# Oxysterol-binding protein (OSBPL9), Macaca fascicularis

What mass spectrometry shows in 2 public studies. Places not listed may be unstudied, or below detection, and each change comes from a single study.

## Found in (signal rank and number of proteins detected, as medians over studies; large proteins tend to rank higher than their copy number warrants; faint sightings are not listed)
• liver	rank 2600 of 4300 (1 study)
• spinal cord	rank 3000 of 5200 (1 study)
• cerebral cortex	rank 3700 of 5300 (1 study)